**Pseudomonas aeruginosa Putative zinc metalloprotease PA3649 (PA3649)**

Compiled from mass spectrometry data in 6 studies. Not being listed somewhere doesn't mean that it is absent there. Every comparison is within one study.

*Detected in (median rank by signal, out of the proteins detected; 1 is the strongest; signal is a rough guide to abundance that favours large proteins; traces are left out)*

- cultured cells (Pseudomonas aeruginosa with Pseudomonas phage WCHPA-P1): rank 1700 of 3400 (1 study)
- cultured cells (Pseudomonas aeruginosa with Pseudomonas phage phiKZ): rank 1800 of 3000 (2 studies, 1600 to 2000)
- cultured cells: rank 1900 of 3500 (4 studies, 1100 to 2500)

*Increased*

- carbenicillin (4 h) vs untreated 4 h control — Pseudomonas aeruginosa clinical isolate LESB58 grown in cation-adjusted Mueller-Hinton broth — 3.1x (n=4)

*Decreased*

- hydrogen peroxide (2 h) vs untreated 2 h control — Pseudomonas aeruginosa clinical isolate LESB58 grown in cation-adjusted Mueller-Hinton broth — 2.2x (n=4)